# Armt1 (Damage-control phosphatase ARMT1), Rattus norvegicus [Q6AYT5]

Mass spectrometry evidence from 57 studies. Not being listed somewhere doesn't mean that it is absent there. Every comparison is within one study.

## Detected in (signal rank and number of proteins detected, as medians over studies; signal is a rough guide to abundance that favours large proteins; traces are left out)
  spermatids  #110 of 4200 (1 study)
  spermatocytes  #120 of 4300 (1 study)
  Sertoli cells  #640 of 4400 (1 study)
  right ventricle  #870 of 5300 (1 study)
  testis  #660 of 3000 (4 studies, 530 to 840)
  left ventricle  #900 of 5400 (1 study)
  spinal cord  #1100 of 6200 (3 studies, 540 to 2500)
  lateral septum  #940 of 3800 (1 study)
  left atrium  #1200 of 5600 (1 study)
  right atrium  #1200 of 5700 (1 study)
  heart  #1100 of 4100 (10 studies, middle half 970 to 1500)
  heart left ventricle  #1100 of 3300 (4 studies, 820 to 1500)
  frontal cortex  #1500 of 5800 (2 studies, 1100 to 1900)
  medial prefrontal cortex  #1300 of 4500 (1 study)
  nucleus accumbens  #1600 of 5900 (2 studies, 1500 to 1700)
  medial amygdala  #1600 of 4500 (1 study)
  hippocampus  #1800 of 5200 (6 studies, 1100 to 2700)
  heart ventricle  #1200 of 2100 (1 study)
  liver  #1900 of 4600 (3 studies, 1700 to 2800)
  neurointermediate lobe of pituitary  #2500 of 7400 (2 studies, 2400 to 2600)
  INS-1 832/13 cells  #1700 of 3200 (1 study)
  brain  #1800 of 3300 (5 studies, 1700 to 2400)
  PC12 cells  #1700 of 2900 (2 studies, 1100 to 2300)
  neocortex  #1900 of 3300 (1 study)
  INS-1E cells  #3600 of 10000 (1 study)
  cardiomyocytes  #2600 of 4700 (2 studies, 2400 to 2700)
  cerebral cortex  #2400 of 3900 (1 study)
  skeletal muscle  #2300 of 3400 (1 study)
  heart primordium  #3500 of 7200 (1 study)
  thymus  #2600 of 3800 (1 study)
  primitive heart tube  #3500 of 7100 (1 study)
  kidney  #3800 of 7600 (2 studies, 3700 to 3800)
  cultured neuronal cells  #3500 of 6300 (1 study)
  cortical neurons  #3300 of 4700 (1 study)
  trigeminal ganglion  #3300 of 4800 (1 study)
  bone marrow mesenchymal stromal cells  #4200 of 7300 (1 study)
  cerebellum molecular layer  #3600 of 5100 (1 study)

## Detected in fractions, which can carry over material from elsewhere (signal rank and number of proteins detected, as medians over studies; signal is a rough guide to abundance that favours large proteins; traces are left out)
  INS-1E cells, cytoplasm  #1900 of 6800 (1 study)

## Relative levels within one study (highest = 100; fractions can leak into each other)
  testis 100, heart 14, skeletal muscle 14, brain 13, down to kidney 2
  testis 100, skeletal muscle 20, kidney 7, lung 5
  fractions of INS-1E cells: cytoplasm 100, whole 45, nucleus 4, membranes 1

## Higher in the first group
  3 days of differentiation vs undifferentiated myoblasts, in membrane-enriched fraction of rat L6 myoblast cell line differentiated into myotubes: 1.5x (n=3)
  7-day myotubes vs undifferentiated myoblasts, in membrane-enriched fraction of rat L6 myoblast cell line differentiated into myotubes: 2.2x (n=3)

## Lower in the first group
  Tbx18 transduction vs GFP transduction, in neonatal rat ventricular myocytes in culture: 1.4x (n=5)

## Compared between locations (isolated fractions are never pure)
  cytoplasm vs total lysate, in Rattus norvegicus INS-1E cells: 1.7x higher (n=3)
  membrane fraction vs total lysate, in Rattus norvegicus INS-1E cells: 43x lower (n=3)
  nucleus vs total lysate, in Rattus norvegicus INS-1E cells: 12x lower (n=3)
  left atrium vs left ventricle, in heart tissue of rats: 1.6x lower (n=3)
  right atrium vs right ventricle, in heart tissue of rats: 1.9x lower (n=3)
  leg muscle vs kidney, in Rattus norvegicus: 3.1x higher (n=4)
  testis vs liver, both fresh frozen, in Rattus norvegicus: 6.5x higher (n=4)
  testis vs kidney, in Rattus norvegicus: 14x higher (n=4)